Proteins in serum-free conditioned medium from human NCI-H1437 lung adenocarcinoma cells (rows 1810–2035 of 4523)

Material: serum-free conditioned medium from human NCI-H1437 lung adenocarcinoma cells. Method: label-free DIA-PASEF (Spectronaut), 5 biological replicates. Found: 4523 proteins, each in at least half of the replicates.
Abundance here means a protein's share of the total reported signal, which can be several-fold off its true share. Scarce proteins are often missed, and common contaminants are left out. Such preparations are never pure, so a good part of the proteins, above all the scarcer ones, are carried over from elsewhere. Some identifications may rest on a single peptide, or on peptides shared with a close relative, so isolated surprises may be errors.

ACADVL (Very long-chain specific acyl-CoA dehydrogenase, mitochondrial) [P49748]: 57 ppm, usual location: mitochondrion; DNAJC3 (DnaJ homolog subfamily C member 3) [Q13217]: 56 ppm, usual location: endoplasmic reticulum; ACVR1 (Activin receptor type-1) [Q04771]: 56 ppm, usual location: membrane; PCOLCE (Procollagen C-endopeptidase enhancer 1) [Q15113]: 56 ppm, detected in 4 of 5, usual location: secreted; MAN2B2 (Epididymis-specific alpha-mannosidase) [Q9Y2E5]: 56 ppm, usual location: secreted; PRRC2C (Protein PRRC2C) [Q9Y520]: 56 ppm, usual location: cytoplasm and stress granule; HTRA3 (Serine protease HTRA3) [P83110]: 56 ppm, usual location: secreted; PWP1 (Periodic tryptophan protein 1 homolog) [Q13610]: 56 ppm, usual location: nucleus and nucleolus; CBFB (Core-binding factor subunit beta) [Q13951]: 56 ppm, usual location: nucleus; UXS1 (UDP-glucuronic acid decarboxylase 1) [Q8NBZ7]: 56 ppm, usual location: Golgi; TK1 (Thymidine kinase, cytosolic) [P04183]: 56 ppm, usual location: cytoplasm; KPNA1 (Importin subunit alpha-5) [P52294]: 56 ppm, usual location: cytoplasm and nucleus; HSPA14 (Heat shock 70 kDa protein 14) [Q0VDF9]: 56 ppm, usual location: cytoplasm and cytosol.
NT5C (5'(3')-deoxyribonucleotidase, cytosolic type) [Q8TCD5]: 56 ppm, usual location: cytoplasm; COL4A5 (Collagen alpha-5(IV) chain) [P29400]: 56 ppm, usual location: secreted and extracellular space; G3BP2 (Ras GTPase-activating protein-binding protein 2) [Q9UN86]: 56 ppm, usual location: cytoplasm and stress granule; DNAJA3 (DnaJ homolog subfamily A member 3, mitochondrial) [Q96EY1]: 56 ppm, usual location: mitochondrion and cytoplasm; DRG1 (Developmentally-regulated GTP-binding protein 1) [Q9Y295]: 56 ppm, usual location: nucleus and cytoplasm; ADA (Adenosine deaminase) [P00813]: 56 ppm, usual location: cell membrane and cell junction; VPS11 (Vacuolar protein sorting-associated protein 11 homolog) [Q9H270]: 56 ppm, usual location: endosome and late endosome membrane; PDHB (Pyruvate dehydrogenase E1 component subunit beta, mitochondrial) [P11177]: 56 ppm, usual location: mitochondrion; LSM4 (U6 snRNA-associated Sm-like protein LSm4) [Q9Y4Z0]: 56 ppm, usual location: nucleus; SH3KBP1 (SH3 domain-containing kinase-binding protein 1) [Q96B97]: 56 ppm, usual location: cytoplasm and cytoskeleton; SF3A1 (Splicing factor 3A subunit 1) [Q15459]: 56 ppm, usual location: nucleus; DIS3L2 (DIS3-like exonuclease 2) [Q8IYB7]: 55 ppm, usual location: cytoplasm and p-body; CSNK1A1 (Casein kinase I isoform alpha) [P48729]: 55 ppm, usual location: cytoplasm and cytoskeleton.
PPAT (Amidophosphoribosyltransferase) [Q06203]: 55 ppm; CTPS2 (CTP synthase 2) [Q9NRF8]: 55 ppm; EPS8L2 (Epidermal growth factor receptor kinase substrate 8-like protein 2) [Q9H6S3]: 55 ppm, usual location: cytoplasm and cell projection; VAPB (Vesicle-associated membrane protein-associated protein B/C) [O95292]: 55 ppm, usual location: endoplasmic reticulum; COASY (Bifunctional coenzyme A synthase) [Q13057]: 55 ppm, usual location: cytoplasm and mitochondrion; LGALS8 (Galectin-8) [O00214]: 55 ppm, usual location: cytoplasmic vesicle and cytoplasm; ZC3H15 (Zinc finger CCCH domain-containing protein 15) [Q8WU90]: 55 ppm, usual location: cytoplasm and nucleus; LRP6 (Low-density lipoprotein receptor-related protein 6) [O75581]: 55 ppm, usual location: cell membrane and endoplasmic reticulum; NUDT10/NUDT11 (Diphosphoinositol polyphosphate phosphohydrolase 3-alpha) [Q8NFP7]: 55 ppm, usual location: cytoplasm; SMARCC1 (SWI/SNF complex subunit SMARCC1) [Q92922]: 55 ppm, usual location: nucleus and cytoplasm; FLRT3 (Leucine-rich repeat transmembrane protein FLRT3) [Q9NZU0]: 55 ppm, usual location: cell membrane and presynaptic cell membrane; MCFD2 (Multiple coagulation factor deficiency protein 2) [Q8NI22]: 55 ppm, usual location: endoplasmic reticulum and Golgi; LMCD1 (LIM and cysteine-rich domains protein 1) [Q9NZU5]: 55 ppm, usual location: cytoplasm and nucleus.
SNRNP200 (U5 small nuclear ribonucleoprotein 200 kDa helicase) [O75643]: 55 ppm, usual location: nucleus; MAN2B1 (Lysosomal alpha-mannosidase) [O00754]: 55 ppm, usual location: lysosome; GPHN (Gephyrin) [Q9NQX3]: 55 ppm, usual location: postsynaptic cell membrane and cell membrane; NSUN2 (RNA cytosine C(5)-methyltransferase NSUN2) [Q08J23]: 55 ppm, usual location: nucleus and nucleolus; DHX16 (Pre-mRNA-splicing factor ATP-dependent RNA helicase DHX16) [O60231]: 55 ppm, usual location: nucleus and nucleoplasm; NHERF2 (Na(+)/H(+) exchange regulatory cofactor NHE-RF2) [Q15599]: 55 ppm, usual location: endomembrane system and nucleus; UCHL3 (Ubiquitin carboxyl-terminal hydrolase isozyme L3) [P15374]: 55 ppm, usual location: cytoplasm; DNAJC15 (DnaJ homolog subfamily C member 15) [Q9Y5T4]: 55 ppm, usual location: mitochondrion; EIF2B2 (Translation initiation factor eIF2B subunit beta) [P49770]: 55 ppm, usual location: cytoplasm and cytosol; HAGH (Hydroxyacylglutathione hydrolase, mitochondrial) [Q16775]: 55 ppm, usual location: mitochondrion and cytoplasm; TJP1 (Tight junction protein 1) [Q07157]: 55 ppm, usual location: cell membrane and cell junction; CHMP2A (Charged multivesicular body protein 2a) [O43633]: 55 ppm, usual location: late endosome membrane and nucleus; BOLA1 (BolA-like protein 1) [Q9Y3E2]: 55 ppm, usual location: mitochondrion.
LTBP4 (Latent-transforming growth factor beta-binding protein 4) [Q8N2S1]: 54 ppm, usual location: secreted and extracellular space; CHMP4A (Charged multivesicular body protein 4a) [Q9BY43]: 54 ppm, usual location: cytoplasmic vesicle membrane and late endosome membrane; ARHGDIB (Rho GDP-dissociation inhibitor 2) [P52566]: 54 ppm, usual location: cytoplasm and cytosol; IARS1 (Isoleucine--tRNA ligase, cytoplasmic) [P41252]: 54 ppm, usual location: cytoplasm and cytosol; EIF4G3 (Eukaryotic translation initiation factor 4 gamma 3) [O43432]: 54 ppm; MANBA (Beta-mannosidase) [O00462]: 54 ppm, usual location: lysosome; POLR1C (DNA-directed RNA polymerases I and III subunit RPAC1) [O15160]: 54 ppm, usual location: nucleus and nucleolus; SHC1 (SHC-transforming protein 1) [P29353]: 54 ppm, usual location: cytoplasm and cell junction; NCKAP1 (Nck-associated protein 1) [Q9Y2A7]: 54 ppm, usual location: cell membrane and cell projection; HEBP1 (Heme-binding protein 1) [Q9NRV9]: 54 ppm, usual location: cytoplasm; FERMT2 (Fermitin family homolog 2) [Q96AC1]: 54 ppm, usual location: cytoplasm and cell cortex; U2AF2 (Splicing factor U2AF 65 kDa subunit) [P26368]: 54 ppm, usual location: nucleus; ANXA4 (Annexin A4) [P09525]: 54 ppm, usual location: zymogen granule membrane.
DBNL (Drebrin-like protein) [Q9UJU6]: 54 ppm, usual location: cytoplasm and cytoskeleton; RAB35 (Ras-related protein Rab-35) [Q15286]: 54 ppm, usual location: cell membrane and membrane; RGMB (Repulsive guidance molecule B) [Q6NW40]: 54 ppm, usual location: cell membrane and membrane raft; CSNK2A1/CSNK2A3 (Casein kinase II subunit alpha) [P68400]: 54 ppm, usual location: nucleus; CBX1 (Chromobox protein homolog 1) [P83916]: 54 ppm, usual location: nucleus; ARHGAP1 (Rho GTPase-activating protein 1) [Q07960]: 53 ppm, usual location: cytoplasm; CPA4 (Carboxypeptidase A4) [Q9UI42]: 53 ppm, usual location: secreted; EFCAB14 (EF-hand calcium-binding domain-containing protein 14) [O75071]: 53 ppm; NAPA (Alpha-soluble NSF attachment protein) [P54920]: 53 ppm, usual location: cell membrane; FLAD1 (FAD synthase) [Q8NFF5]: 53 ppm, usual location: mitochondrion and cytoplasm; STAM (Signal transducing adapter molecule 1) [Q92783]: 53 ppm, usual location: cytoplasm and early endosome membrane; SMC4 (Structural maintenance of chromosomes protein 4) [Q9NTJ3]: 53 ppm, usual location: nucleus and cytoplasm; GPS1 (COP9 signalosome complex subunit 1) [Q13098]: 53 ppm, usual location: cytoplasm and nucleus.
PTS (6-pyruvoyl tetrahydrobiopterin synthase) [Q03393]: 53 ppm; U2AF1 (Splicing factor U2AF 35 kDa subunit) [Q01081]: 53 ppm, usual location: nucleus; TRIM3 (Tripartite motif-containing protein 3) [O75382]: 53 ppm, detected in 3 of 5, usual location: cytoplasm and early endosome; UBLCP1 (Ubiquitin-like domain-containing CTD phosphatase 1) [Q8WVY7]: 53 ppm, usual location: nucleus; UNC45A (Protein unc-45 homolog A) [Q9H3U1]: 53 ppm, usual location: cytoplasm and perinuclear region; GEMIN5 (Gem-associated protein 5) [Q8TEQ6]: 53 ppm, usual location: nucleus and nucleoplasm; TTC13 (Tetratricopeptide repeat protein 13) [Q8NBP0]: 53 ppm; TBL1XR1 (F-box-like/WD repeat-containing protein TBL1XR1) [Q9BZK7]: 53 ppm, usual location: nucleus; MTREX (Exosome RNA helicase MTR4) [P42285]: 53 ppm, usual location: nucleus and nucleoplasm; TSSC4 (U5 small nuclear ribonucleoprotein TSSC4) [Q9Y5U2]: 53 ppm, usual location: nucleus and cytoplasm; PC (Pyruvate carboxylase, mitochondrial) [P11498]: 53 ppm, usual location: mitochondrion; SRP54 (Signal recognition particle subunit SRP54) [P61011]: 53 ppm, usual location: nucleus and cytoplasm; AP2A2 (AP-2 complex subunit alpha-2) [O94973]: 53 ppm, usual location: cell membrane and membrane.
HUWE1 (E3 ubiquitin-protein ligase HUWE1) [Q7Z6Z7]: 53 ppm, usual location: cytoplasm and nucleus; RAP1A (Ras-related protein Rap-1A) [P62834]: 53 ppm, usual location: cell membrane and cytoplasm; STRBP (Spermatid perinuclear RNA-binding protein) [Q96SI9]: 52 ppm, usual location: cytoplasm; IL13RA1 (Interleukin-13 receptor subunit alpha-1) [P78552]: 52 ppm, usual location: membrane; COL6A3 (Collagen alpha-3(VI) chain) [P12111]: 52 ppm, usual location: secreted and extracellular space; CSNK1D (Casein kinase I isoform delta) [P48730]: 52 ppm, usual location: cytoplasm and nucleus; HNRNPUL2 (Heterogeneous nuclear ribonucleoprotein U-like protein 2) [Q1KMD3]: 52 ppm, usual location: nucleus; BANF1 (Barrier-to-autointegration factor) [O75531]: 52 ppm, usual location: nucleus and chromosome; SNRPF (Small nuclear ribonucleoprotein F) [P62306]: 52 ppm, usual location: cytoplasm and cytosol; EIF2B1 (Translation initiation factor eIF2B subunit alpha) [Q14232]: 52 ppm, usual location: cytoplasm and cytosol; HERC4 (Probable E3 ubiquitin-protein ligase HERC4) [Q5GLZ8]: 52 ppm, usual location: cytoplasm and cytosol; SLK (STE20-like serine/threonine-protein kinase) [Q9H2G2]: 52 ppm, usual location: cytoplasm; MILR1 (Allergin-1) [Q7Z6M3]: 52 ppm, usual location: cell membrane.
PSMB9 (Proteasome subunit beta type-9) [P28065]: 52 ppm, usual location: cytoplasm and nucleus; IDH3B (Isocitrate dehydrogenase [NAD] subunit beta, mitochondrial) [O43837]: 52 ppm, usual location: mitochondrion; PTK2 (Focal adhesion kinase 1) [Q05397]: 52 ppm, usual location: cell junction and focal adhesion; BID (BH3-interacting domain death agonist) [P55957]: 52 ppm, usual location: cytoplasm and mitochondrion; IGF2R (Cation-independent mannose-6-phosphate receptor) [P11717]: 52 ppm, usual location: Golgi and endosome membrane; PPL (Periplakin) [O60437]: 52 ppm, usual location: cell junction and desmosome; KLC2 (Kinesin light chain 2) [Q9H0B6]: 52 ppm, usual location: cytoplasm and cytoskeleton; CSK (Tyrosine-protein kinase CSK) [P41240]: 52 ppm, usual location: cytoplasm and cell membrane; QTRT1 (Queuine tRNA-ribosyltransferase catalytic subunit 1) [Q9BXR0]: 52 ppm, usual location: cytoplasm and mitochondrion; ACP3 (Prostatic acid phosphatase) [P15309]: 52 ppm, usual location: secreted and cell membrane; NUDT2 (Bis(5'-nucleosyl)-tetraphosphatase [asymmetrical]) [P50583]: 52 ppm; MISP (Mitotic interactor and substrate of PLK1) [Q8IVT2]: 52 ppm, usual location: cell junction and focal adhesion; TPMT (Thiopurine S-methyltransferase) [P51580]: 52 ppm, usual location: cytoplasm.
ADGRG1 (Adhesion G-protein coupled receptor G1) [Q9Y653]: 52 ppm, usual location: cell membrane and secreted; DDRGK1 (DDRGK domain-containing protein 1) [Q96HY6]: 51 ppm, usual location: endoplasmic reticulum; TUBB6 (Tubulin beta-6 chain) [Q9BUF5]: 51 ppm, usual location: cytoplasm and cytoskeleton; MATN3 (Matrilin-3) [O15232]: 51 ppm, usual location: secreted; LMO7 (LIM domain only protein 7) [Q8WWI1]: 51 ppm; CDH2 (Cadherin-2) [P19022]: 51 ppm, detected in 3 of 5, usual location: cell membrane and sarcolemma; HTATIP2 (Protein HTATIP2) [Q9BUP3]: 51 ppm, usual location: cytoplasm; MDK (Midkine) [P21741]: 51 ppm, usual location: secreted; NCK2 (Cytoplasmic protein NCK2) [O43639]: 51 ppm, detected in 4 of 5, usual location: cytoplasm and endoplasmic reticulum; SUMF1 (Formylglycine-generating enzyme) [Q8NBK3]: 51 ppm, usual location: endoplasmic reticulum; SAFB (Scaffold attachment factor B1) [Q15424]: 51 ppm, usual location: nucleus; FN3KRP (Ketosamine-3-kinase) [Q9HA64]: 51 ppm; VPS45 (Vacuolar protein sorting-associated protein 45) [Q9NRW7]: 51 ppm, usual location: Golgi and endosome membrane.
DNAJC7 (DnaJ homolog subfamily C member 7) [Q99615]: 51 ppm, usual location: cytoplasm and nucleus; MEGF9 (Multiple epidermal growth factor-like domains protein 9) [Q9H1U4]: 51 ppm, usual location: membrane; TRMT112 (Multifunctional methyltransferase subunit TRM112-like protein) [Q9UI30]: 51 ppm, usual location: nucleus and nucleoplasm; PAPPA (Pappalysin-1) [Q13219]: 51 ppm, usual location: secreted; DDX17 (Probable ATP-dependent RNA helicase DDX17) [Q92841]: 51 ppm, usual location: nucleus and nucleolus; PMVK (Phosphomevalonate kinase) [Q15126]: 51 ppm, usual location: cytoplasm and cytosol; SRRT (Serrate RNA effector molecule homolog) [Q9BXP5]: 51 ppm, usual location: nucleus and nucleoplasm; OGN (Mimecan) [P20774]: 51 ppm, detected in 4 of 5, usual location: secreted and extracellular space; MAP1B (Microtubule-associated protein 1B) [P46821]: 51 ppm, usual location: cytoplasm and cytoskeleton; DYNC1LI1 (Cytoplasmic dynein 1 light intermediate chain 1) [Q9Y6G9]: 51 ppm, usual location: cytoplasm and chromosome; KLC1 (Kinesin light chain 1) [Q07866]: 51 ppm, usual location: cell projection and growth cone; PLK1 (Serine/threonine-protein kinase PLK1) [P53350]: 51 ppm, usual location: nucleus and chromosome; COL5A2 (Collagen alpha-2(V) chain) [P05997]: 51 ppm, usual location: secreted and extracellular space.
DPYSL3 (Dihydropyrimidinase-related protein 3) [Q14195]: 51 ppm, usual location: cytoplasm and cell projection; COL4A6 (Collagen alpha-6(IV) chain) [Q14031]: 51 ppm, usual location: secreted and extracellular space; NPW (Neuropeptide W) [Q8N729]: 51 ppm, usual location: secreted; ATPAF2 (ATP synthase mitochondrial F1 complex assembly factor 2) [Q8N5M1]: 51 ppm, detected in 4 of 5, usual location: mitochondrion; CYB5R3 (NADH-cytochrome b5 reductase 3) [P00387]: 50 ppm, usual location: endoplasmic reticulum and mitochondrion; RAPH1 (Ras-associated and pleckstrin homology domains-containing protein 1) [Q70E73]: 50 ppm, usual location: cell membrane and cell projection; CDC34 (Ubiquitin-conjugating enzyme E2 R1) [P49427]: 50 ppm, detected in 4 of 5, usual location: cytoplasm and nucleus; ATP6V1C1 (V-type proton ATPase subunit C 1) [P21283]: 50 ppm, usual location: cytoplasmic vesicle and secretory vesicle; DCK (Deoxycytidine kinase) [P27707]: 50 ppm, usual location: nucleus; EIF3H (Eukaryotic translation initiation factor 3 subunit H) [O15372]: 50 ppm, usual location: cytoplasm; TMED8 (Protein TMED8) [Q6PL24]: 50 ppm; SCPEP1 (Retinoid-inducible serine carboxypeptidase) [Q9HB40]: 50 ppm, usual location: secreted; ATP6V1F (V-type proton ATPase subunit F) [Q16864]: 50 ppm, usual location: cytoplasmic vesicle and secretory vesicle.
ORM1 (Alpha-1-acid glycoprotein 1) [P02763]: 50 ppm, usual location: secreted; UBE2T (Ubiquitin-conjugating enzyme E2 T) [Q9NPD8]: 50 ppm, usual location: nucleus; GBE1 (1,4-alpha-glucan-branching enzyme) [Q04446]: 50 ppm; SMPD1 (Sphingomyelin phosphodiesterase) [P17405]: 50 ppm, usual location: lysosome and lipid droplet; ARHGEF1 (Rho guanine nucleotide exchange factor 1) [Q92888]: 50 ppm, usual location: cytoplasm and membrane; PYCR3 (Pyrroline-5-carboxylate reductase 3) [Q53H96]: 50 ppm, usual location: cytoplasm; SNX6 (Sorting nexin-6) [Q9UNH7]: 50 ppm, usual location: early endosome and early endosome membrane; SLC31A1 (High affinity copper uptake protein 1) [O15431]: 49 ppm, usual location: cell membrane and early endosome membrane; SEC23IP (SEC23-interacting protein) [Q9Y6Y8]: 49 ppm, usual location: cytoplasmic vesicle and copii-coated vesicle membrane; RAC2 (Ras-related C3 botulinum toxin substrate 2) [P15153]: 49 ppm, usual location: cytoplasm; COL12A1 (Collagen alpha-1(XII) chain) [Q99715]: 49 ppm, usual location: secreted and extracellular space; DHPS (Deoxyhypusine synthase) [P49366]: 49 ppm; NAT10 (RNA cytidine acetyltransferase) [Q9H0A0]: 49 ppm, usual location: nucleus and nucleolus.
CTBP1 (C-terminal-binding protein 1) [Q13363]: 49 ppm, usual location: cytoplasm and nucleus; DDX19A (ATP-dependent RNA helicase DDX19A) [Q9NUU7]: 49 ppm, usual location: cytoplasm and nucleus; MYO1D (Unconventional myosin-Id) [O94832]: 49 ppm, usual location: cytoplasm and perikaryon; STRN (Striatin) [O43815]: 49 ppm, usual location: cytoplasm and membrane; DYNC1LI2 (Cytoplasmic dynein 1 light intermediate chain 2) [O43237]: 49 ppm, usual location: cytoplasm and cytoskeleton; CLINT1 (Clathrin interactor 1) [Q14677]: 49 ppm, usual location: cytoplasm and perinuclear region; ATP6V1E1 (V-type proton ATPase subunit E 1) [P36543]: 49 ppm, usual location: apical cell membrane and cytoplasmic vesicle; PKN2 (Serine/threonine-protein kinase N2) [Q16513]: 49 ppm, usual location: cytoplasm and nucleus; PHF3 (PHD finger protein 3) [Q92576]: 49 ppm; SDSL (Serine dehydratase-like) [Q96GA7]: 49 ppm; PITHD1 (PITH domain-containing protein 1) [Q9GZP4]: 49 ppm, usual location: cytoplasm; ARRB1 (Beta-arrestin-1) [P49407]: 49 ppm, usual location: cytoplasm and nucleus; COMT (Catechol O-methyltransferase) [P21964]: 49 ppm, usual location: cytoplasm and cell membrane.
CHMP3 (Charged multivesicular body protein 3) [Q9Y3E7]: 49 ppm, usual location: cytoplasm and cytosol; UTP14A (U3 small nucleolar RNA-associated protein 14 homolog A) [Q9BVJ6]: 49 ppm, usual location: nucleus and nucleolus; LRPPRC (Leucine-rich PPR motif-containing protein, mitochondrial) [P42704]: 49 ppm, usual location: mitochondrion and nucleus; SMPDL3B (Acid sphingomyelinase-like phosphodiesterase 3b) [Q92485]: 49 ppm, usual location: secreted and cell membrane; ACACA (Acetyl-CoA carboxylase 1) [Q13085]: 49 ppm, usual location: cytoplasm and cytosol; CASP3 (Caspase-3) [P42574]: 49 ppm, usual location: cytoplasm; SRSF1 (Serine/arginine-rich splicing factor 1) [Q07955]: 49 ppm, usual location: cytoplasm and nucleus; SCRN2 (Secernin-2) [Q96FV2]: 48 ppm; CD63 (CD63 antigen) [P08962]: 48 ppm, usual location: cell membrane and lysosome; TPR (Nucleoprotein TPR) [P12270]: 48 ppm, usual location: nucleus and nuclear pore complex; STK3 (Serine/threonine-protein kinase 3) [Q13188]: 48 ppm, usual location: cytoplasm and nucleus; GPKOW (G-patch domain and KOW motifs-containing protein) [Q92917]: 48 ppm, usual location: nucleus; UFC1 (Ubiquitin-fold modifier-conjugating enzyme 1) [Q9Y3C8]: 48 ppm.
NAA20 (N-alpha-acetyltransferase 20) [P61599]: 48 ppm, usual location: cytoplasm and nucleus; NBDY (Negative regulator of P-body association) [A0A0U1RRE5]: 48 ppm, usual location: cytoplasm and p-body; PNPT1 (Polyribonucleotide nucleotidyltransferase 1, mitochondrial) [Q8TCS8]: 48 ppm, usual location: cytoplasm and mitochondrion; PDGFB (Platelet-derived growth factor subunit B) [P01127]: 48 ppm, usual location: secreted; B3GALT6 (Beta-1,3-galactosyltransferase 6) [Q96L58]: 48 ppm, usual location: Golgi; CXCL8 (Interleukin-8) [P10145]: 48 ppm, usual location: secreted; GALC (Galactocerebrosidase) [P54803]: 48 ppm, usual location: lysosome; FHL2 (Four and a half LIM domains protein 2) [Q14192]: 48 ppm, usual location: cytoplasm and nucleus; XYLT1 (Xylosyltransferase 1) [Q86Y38]: 48 ppm, usual location: Golgi and secreted; PRKAA1 (5'-AMP-activated protein kinase catalytic subunit alpha-1) [Q13131]: 48 ppm, usual location: cytoplasm and nucleus; PROS1 (Vitamin K-dependent protein S) [P07225]: 48 ppm, usual location: secreted; POLR1G (DNA-directed RNA polymerase I subunit RPA34) [O15446]: 48 ppm, usual location: nucleus and nucleolus; MVP (Major vault protein) [Q14764]: 48 ppm, usual location: cytoplasm and nucleus.
CUL1 (Cullin-1) [Q13616]: 48 ppm; ALDH7A1 (Alpha-aminoadipic semialdehyde dehydrogenase) [P49419]: 48 ppm, usual location: cytoplasm and cytosol; RAB3GAP1 (Rab3 GTPase-activating protein catalytic subunit) [Q15042]: 48 ppm, usual location: cytoplasm and endoplasmic reticulum; NIPSNAP1 (Protein NipSnap homolog 1) [Q9BPW8]: 48 ppm, usual location: mitochondrion; STXBP3 (Syntaxin-binding protein 3) [O00186]: 48 ppm, usual location: cytoplasm and cytosol; KYAT3 (Kynurenine--oxoglutarate transaminase 3) [Q6YP21]: 47 ppm; FSTL1 (Follistatin-related protein 1) [Q12841]: 47 ppm, usual location: secreted; TBCD (Tubulin-specific chaperone D) [Q9BTW9]: 47 ppm, usual location: cell junction and tight junction; YME1L1 (ATP-dependent zinc metalloprotease YME1L1) [Q96TA2]: 47 ppm, usual location: mitochondrion; TNKS1BP1 (182 kDa tankyrase-1-binding protein) [Q9C0C2]: 47 ppm, usual location: nucleus and cytoplasm; ARF4 (ADP-ribosylation factor 4) [P18085]: 47 ppm, usual location: Golgi and membrane; PITRM1 (Presequence protease, mitochondrial) [Q5JRX3]: 47 ppm, usual location: mitochondrion; HNRNPH3 (Heterogeneous nuclear ribonucleoprotein H3) [P31942]: 47 ppm, usual location: nucleus.
CD2BP2 (CD2 antigen cytoplasmic tail-binding protein 2) [O95400]: 47 ppm, usual location: cytoplasm and nucleus; CSTF1 (Cleavage stimulation factor subunit 1) [Q05048]: 47 ppm, usual location: nucleus; SF1 (Splicing factor 1) [Q15637]: 47 ppm, usual location: nucleus; ERAP1 (Endoplasmic reticulum aminopeptidase 1) [Q9NZ08]: 47 ppm, usual location: endoplasmic reticulum; GOLPH3L (Golgi phosphoprotein 3-like) [Q9H4A5]: 47 ppm, usual location: Golgi.